AP3S1 (AP-3 complex subunit sigma-1), Homo sapiens (entries 1 to 233 of 700)

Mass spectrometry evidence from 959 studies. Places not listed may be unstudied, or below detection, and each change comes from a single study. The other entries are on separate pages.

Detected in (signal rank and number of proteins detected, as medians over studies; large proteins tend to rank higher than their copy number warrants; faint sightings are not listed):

  aortic smooth muscle cells: #520 of 5300 (1 study)
  IMR-90 cells: #700 of 7500 (1 study)
  intestinal organoid monolayers (Homo sapiens with microbial community): #640 of 6300 (1 study)
  telencephalic organoids: #640 of 5900 (1 study)
  SK-MEL-239 cells: #770 of 4700 (1 study)
  SCaBER cells: #830 of 5400 (1 study)
  pancreatic stroma: #520 of 2000 (1 study)
  brain endothelial cells: #1100 of 8500 (1 study)
  HEK293A cells: #820 of 4400 (1 study)
  blood outgrowth endothelial cells: #1100 of 8300 (1 study)
  kidney endothelial cells: #1200 of 8500 (1 study)
  liver endothelial cells: #1200 of 8400 (1 study)
  lung endothelial cells: #1200 of 8500 (1 study)
  cardiac endothelial cells: #1300 of 8400 (1 study)
  iPSC-derived dopaminergic neurons: #1300 of 8800 (1 study)
  endothelial colony forming cells: #1300 of 8300 (1 study)
  colon cancer cells: #1100 of 6100 (1 study)
  QBI-293 cells: #1300 of 7000 (1 study)
  lymphoma cell lines: #1500 of 9100 (1 study)
  SEM cells: #1400 of 8100 (1 study)
  microglia: #1300 of 7200 (1 study)
  mesenchymal stem cells: #1100 of 4800 (4 studies, 600 to 1900)
  leukemic stem/progenitor cells: #1400 of 7800 (1 study)
  limbal epithelial stem cells: #1000 of 4100 (1 study)
  HEK293 Flp-In cells: #1500 of 8400 (1 study)
  SW1990 cells: #1400 of 7000 (1 study)
  Flp-In 293 cells: #1400 of 7700 (1 study)
  HUVEC: #1300 of 6300 (6 studies, 1200 to 2600)
  temporal lobe: #1000 of 3800 (1 study)
  VL-17A cells: #1300 of 6100 (1 study)
  articular chondrocytes: #1500 of 7200 (1 study)
  skin organoid epidermis: #1500 of 7100 (1 study)
  skeletal muscle myotubes: #1100 of 3600 (1 study)
  AGS cells: #1300 of 5300 (3 studies, 1200 to 1300)
  mobilized peripheral blood CD34+ cells: #1600 of 8300 (1 study)
  cortical neurons: #830 of 2200 (1 study)
  A2780 cells: #1500 of 7300 (3 studies, 1500 to 2200)
  KM12 cells: #1500 of 6700 (1 study)
  renal proximal tubular epithelial cells (Homo sapiens with BK polyomavirus): #1500 of 6400 (1 study)
  MO3.13 cells: #750 of 1600 (1 study)
  frontal cortex: #1200 of 4100 (3 studies, 810 to 2000)
  occipital cortex: #1200 of 3800 (1 study)
  RCC4 cells: #1500 of 6300 (1 study)
  LPS141 cells: #1500 of 6600 (1 study)
  macrophages: #1200 of 3900 (1 study)
  brain microvascular endothelial cells: #1300 of 4900 (5 studies, 1100 to 1500)
  iPSC-derived midbrain dopaminergic neurons: #1600 of 6800 (2 studies, 1200 to 1900)
  SKOV3-IP1 cells: #1500 of 6300 (1 study)
  BT40 cells: #1300 of 4600 (1 study)
  renal proximal tubular epithelial cells: #1500 of 6400 (1 study)
  dermal fibroblasts: #1500 of 5700 (9 studies, middle half 1400 to 2000)
  blood platelets: #1100 of 3200 (3 studies, 980 to 1500)
  temporal cortex: #1400 of 4800 (2 studies, 1300 to 1400)
  neutrophils: #1300 of 4100 (2 studies, 680 to 1900)
  fibroblasts: #1600 of 6800 (5 studies, 1200 to 2900)
  coronary artery smooth muscle cells: #1300 of 4000 (1 study)
  OKF6/TERT1 cells: #1300 of 4100 (1 study)
  hepatic progenitor cells: #1200 of 3400 (1 study)
  SK-MEL-28 cells: #2100 of 11000 (1 study)
  mature monocyte-derived dendritic cells: #1300 of 3800 (1 study)
  mammary xenograft tumor (Homo sapiens with Mus musculus): #1900 of 8100 (1 study)
  colon organoids: #1800 of 7500 (1 study)
  CA1 region of hippocampus: #1500 of 5300 (1 study)
  SNU-423 cells: #1700 of 6600 (1 study)
  SNU-387 cells: #1600 of 6300 (2 studies, 720 to 2600)
  olfactory neuroepithelial cells: #1100 of 2900 (1 study)
  HCT116 cells: #1600 of 5700 (29 studies, middle half 1200 to 1900)
  iPSC-derived astrocytes: #1800 of 6900 (2 studies, 1500 to 2000)
  patient-derived tumoroids: #1700 of 6600 (1 study)
  cancer-associated fibroblasts: #1700 of 6700 (2 studies, 1400 to 2100)
  tonsil: #1500 of 5000 (1 study)
  HFFF-TERT fibroblasts: #1800 of 6900 (2 studies, 1200 to 2400)
  cholangiocytes: #1900 of 7500 (1 study)
  HMEC-1 cells: #1200 of 3300 (1 study)
  neural progenitor cells: #1700 of 6500 (4 studies, 950 to 3400)
  neural stem cells: #2000 of 8400 (2 studies)
  neurons: #1700 of 5800 (1 study)
  entorhinal cortex: #1500 of 4800 (1 study)
  Huh7 cells (Homo sapiens with MERS coronavirus): #1800 of 6900 (1 study)
  SK-OV-3 cells: #1500 of 4400 (4 studies, 880 to 1800)
  DU145 cells: #1700 of 6200 (2 studies, 1400 to 2100)
  double-positive cells: #1700 of 5800 (1 study)
  monocyte-derived mature dendritic cells: #1400 of 3900 (1 study)
  aortic endothelial cells: #1700 of 6100 (2 studies, 1200 to 2300)
  HFFF-TERT fibroblasts (Homo sapiens with Vaccinia virus): #1900 of 6900 (2 studies, 1300 to 2400)
  meibomian gland carcinoma cells: #1400 of 3800 (1 study)
  BJ-5ta cells: #1800 of 6400 (1 study)
  monocyte-derived mature dendritic cells (Homo sapiens with Human alphaherpesvirus 1): #1400 of 3900 (1 study)
  epidermis of skin equivalent: #1400 of 3700 (1 study)
  Huh7 cells: #1900 of 7500 (8 studies, middle half 1600 to 2900)
  prostate cancer cells: #2200 of 9600 (1 study)
  pancreas: #1800 of 6200 (3 studies, 1700 to 1900)
  SK-MEL-2 cells: #1900 of 6600 (1 study)
  RPMI-8226 cells: #1800 of 6200 (2 studies, 860 to 2700)
  melanoma tumor: #1200 of 2700 (1 study)
  SK-MEL-147 cells: #2000 of 8000 (1 study)
  AML cells: #1800 of 5800 (4 studies, 750 to 2900)
  HFF-1 cells: #1600 of 4700 (4 studies, 880 to 2400)
  DKFZ-BT66 cells: #1700 of 5700 (1 study)
  DLD-1 cells: #2200 of 8900 (3 studies, 2100 to 2800)
  DKFZ-BT40 cells: #1700 of 5600 (1 study)
  bone marrow mesenchymal stromal cells: #1600 of 4800 (2 studies)
  DAOY cells: #1800 of 5900 (2 studies, 1400 to 2200)
  H1299 cells: #2000 of 7300 (3 studies, 1300 to 2100)
  brain: #1500 of 4300 (4 studies, 1300 to 2500)
  Panc-1 cells: #2000 of 7200 (4 studies, 1600 to 2600)
  SW1463 cells: #2200 of 8600 (1 study)
  SaOS-2 cells: #1700 of 5400 (2 studies, 1200 to 2300)
  OPM-2 cells: #2100 of 8100 (1 study)
  placenta barrier model: #2000 of 7000 (1 study)
  HT-1080 cells: #1700 of 5000 (5 studies, 1300 to 2400)
  iPSC-derived neurons: #2000 of 6800 (6 studies, 1300 to 2600)
  cultured adipocytes: #1800 of 6000 (1 study)
  WI-38 cells: #1200 of 2500 (1 study)
  myoblasts (Homo sapiens with Zika virus): #1400 of 3300 (1 study)
  monocyte-derived mature dendritic cells (Homo sapiens with Human alphaherpesvirus 2): #1500 of 3900 (1 study)
  EBC-1 cells: #2100 of 7100 (1 study)
  patient-derived glioblastoma cells: #1600 of 4100 (1 study)
  KGN cells: #1600 of 4100 (3 studies, 930 to 2000)
  HEK293 cells: #1900 of 6000 (42 studies, middle half 1700 to 2200)
  perirhinal cortex: #1700 of 4900 (1 study)
  AC16 cells: #2000 of 6500 (2 studies, 1600 to 2400)
  synovial fibroblasts: #1600 of 4100 (2 studies, 1400 to 1700)
  bone marrow mesenchymal progenitor cells: #1500 of 3500 (1 study)
  EA.hy926 cells: #2200 of 7900 (2 studies, 1200 to 3200)
  transplanted colon organoids: #1700 of 4700 (1 study)
  A431 cells: #1900 of 6200 (4 studies, 1100 to 3100)
  lung adenocarcinoma cells: #2100 of 7100 (2 studies, 1900 to 2300)
  skin fibroblasts: #1600 of 4100 (8 studies, middle half 1400 to 1800)
  MNT-1 cells: #1900 of 5800 (2 studies, 1500 to 2300)
  SupT1 cells: #1200 of 2300 (1 study)
  stem cell-derived cerebral organoids: #1900 of 5600 (1 study)
  Hs 578T cells: #1900 of 5500 (1 study)
  hepatocyte-like cells: #1400 of 3300 (1 study)
  MCF10A cells: #2000 of 6000 (8 studies, middle half 1600 to 2200)
  NCI-H1975 cells: #1900 of 5500 (2 studies)
  SK-N-BE(2) cells: #2100 of 6600 (2 studies, 1000 to 3100)
  U-87 MG cells: #1800 of 5200 (4 studies, 1100 to 3000)
  valve interstitial cells: #2200 of 7600 (1 study)
  parietal cortex: #1600 of 3700 (1 study)
  MRC-5 cells: #1800 of 4700 (2 studies, 1200 to 2300)
  BEAS-2B cells: #1300 of 2500 (1 study)
  NCI-H292 cells: #2000 of 6000 (1 study)
  RPE1 cells: #1700 of 4600 (3 studies, 1600 to 1900)
  Calu-3 cells: #2200 of 7400 (2 studies, 1600 to 2900)
  colon goblet cells: #2100 of 6800 (1 study)
  induced neurons: #2100 of 6400 (5 studies, 720 to 3900)
  myoblasts: #1300 of 2700 (2 studies, 1300 to 1400)
  SiHa cells (Homo sapiens with Human papillomavirus type 16): #1600 of 3900 (1 study)
  frontal lobe: #1400 of 3000 (1 study)
  ChiPS4 cells: #1600 of 3900 (1 study)
  H441 cells: #2300 of 7700 (2 studies)
  monocyte-derived macrophages: #2000 of 5700 (6 studies, 1500 to 3600)
  H460 cells: #2100 of 6500 (1 study)
  exocrine pancreas: #2000 of 5800 (2 studies, 1600 to 2400)
  bronchial epithelial cells (Homo sapiens with Severe acute respiratory syndrome-related coronavirus): #1900 of 5400 (1 study)
  Merkel cell carcinoma xenograft tumor (Homo sapiens with Mus musculus): #2700 of 11000 (1 study)
  differentiated neural progenitor cells: #2000 of 5900 (1 study)
  bronchial epithelial cells: #1600 of 3600 (2 studies, 1100 to 2100)
  OCI cells: #1400 of 2900 (1 study)
  EOL-1 cells: #2000 of 5900 (1 study)
  placental villi: #1500 of 3200 (1 study)
  chronic lymphocytic leukemia cells: #1700 of 4000 (2 studies, 1600 to 1800)
  peripheral blood mononuclear cells: #2100 of 6100 (4 studies, 1200 to 2500)
  cerebellum: #1600 of 3700 (4 studies, 1200 to 2400)
  iPSC-derived macrophages: #1800 of 4500 (4 studies, 1700 to 2500)
  embryonic stem cells: #2400 of 8100 (4 studies, 1900 to 2700)
  MV4-11 cells: #2100 of 6300 (6 studies, 890 to 2700)
  liver sinusoidal endothelial cells: #2200 of 6800 (1 study)
  bile duct: #1800 of 4600 (1 study)
  HFFF-TERT fibroblasts (Homo sapiens with human cytomegalovirus): #2100 of 5800 (1 study)
  AML blasts: #2100 of 5800 (2 studies, 1100 to 3000)
  low-grade serous ovarian carcinoma cell lines: #2000 of 5500 (1 study)
  Calu-3 cells (Homo sapiens with Severe acute respiratory syndrome coronavirus 2): #2300 of 7400 (4 studies, 1600 to 2600)
  dental pulp stem cells: #1800 of 4400 (1 study)
  LM2 cells: #2300 of 7400 (1 study)
  T-REx-293 cells: #2300 of 7100 (2 studies, 2000 to 2600)
  monocytes (Homo sapiens with Zika virus): #1500 of 2800 (1 study)
  LS1034 cells: #2400 of 7900 (1 study)
  SK-BR-3 cells: #2100 of 5700 (2 studies, 1000 to 3100)
  ReN-derived astrocytes: #1300 of 2300 (1 study)
  pancreatic tumor: #2500 of 8200 (2 studies)
  SK-N-BE(2)-C cells: #1900 of 4700 (1 study)
  HCT-15 cells: #2100 of 5900 (2 studies, 1900 to 2300)
  head and neck squamous cell carcinoma tumor: #2600 of 9200 (1 study)
  PC-3 cells: #2300 of 6900 (7 studies, 1100 to 2900)
  lentoid bodies: #2600 of 8700 (1 study)
  MAST109 cells: #2600 of 8700 (1 study)
  OMM2.5 cells: #1600 of 3400 (1 study)
  olfactory mucosa: #1600 of 3300 (1 study)
  SW480 cells: #2400 of 7200 (6 studies, 1600 to 3700)
  AC16 cells (Homo sapiens with Severe acute respiratory syndrome coronavirus 2): #1800 of 4400 (1 study)
  dermal lymphatic endothelial cells: #1900 of 4600 (1 study)
  CD8+ CAR-T cells: #2200 of 6400 (1 study)
  HFFF2 cells: #2300 of 6700 (1 study)
  hepatic stellate cells: #2200 of 6400 (1 study)
  Hep3B2.1-7 cells: #2300 of 6600 (1 study)
  colorectal tumor: #2300 of 7000 (2 studies, 2200 to 2400)
  lung: #2000 of 5300 (6 studies, 1700 to 3500)
  blood neutrophils: #1700 of 3800 (9 studies, middle half 1700 to 2000)
  H226 cells: #1600 of 3100 (1 study)
  EGI-1 cells: #2200 of 5800 (1 study)
  myotubes: #1700 of 3500 (2 studies, 1200 to 2100)
  adipose-derived stem cells: #1600 of 3100 (1 study)
  LP-1 cells: #2600 of 8100 (1 study)
  umbilical vein endothelial cells: #2200 of 5900 (3 studies, 1100 to 3100)
  liver metastasis: #2400 of 7000 (1 study)
  Caco-2 cells: #2000 of 4900 (6 studies, 1200 to 3200)
  HT-29 cells: #2800 of 9400 (2 studies, 2400 to 3200)
  Tig120 fibroblasts: #1700 of 3500 (1 study)
  A-498 cells: #2500 of 7400 (1 study)
  monocytes: #1500 of 2900 (4 studies, 1200 to 2000)
  MOLM-13 cells: #2500 of 7600 (2 studies, 2400 to 2600)
  NB1 cells: #2600 of 8300 (2 studies, 2300 to 2900)
  RD cells: #2500 of 7700 (2 studies, 2200 to 2900)
  Kasumi-1 cells: #2100 of 5200 (2 studies, 1700 to 2500)
  LS180 cells: #3000 of 11000 (1 study)
  cardiac fibroblasts: #1600 of 3200 (2 studies, 1600 to 1700)
  K562 cells: #2400 of 6900 (17 studies, middle half 2100 to 3100)
  cancer cell lines: #2400 of 6900 (2 studies, 2000 to 2900)
  U251 cells: #2100 of 5400 (3 studies, 1100 to 2400)
  coronary artery endothelial cells: #2000 of 4800 (2 studies, 1900 to 2100)
  1321N1 cells: #3000 of 11000 (1 study)
  THP-1 macrophages: #2200 of 5500 (7 studies, 1100 to 2800)
  Caco-2 cells (Homo sapiens with Severe acute respiratory syndrome coronavirus 2): #2100 of 5200 (3 studies, 1800 to 3600)
  melanoma: #2500 of 7300 (3 studies, 2300 to 3400)
  circulating osteoprogenitor cells: #1600 of 2900 (1 study)
  THP-1 cells: #2300 of 6100 (10 studies, middle half 2100 to 2400)
  Huh7 cells (Homo sapiens with SARS coronavirus): #2300 of 6500 (1 study)
  HEK293T cells: #2200 of 5600 (35 studies, middle half 2000 to 2800)
  bronchial epithelial cells (Homo sapiens with Severe acute respiratory syndrome coronavirus 2): #2100 of 5400 (1 study)
  foreskin fibroblasts: #1600 of 3000 (3 studies, 1500 to 2800)
  SUM159PT cells: #2200 of 5600 (4 studies, 1600 to 2600)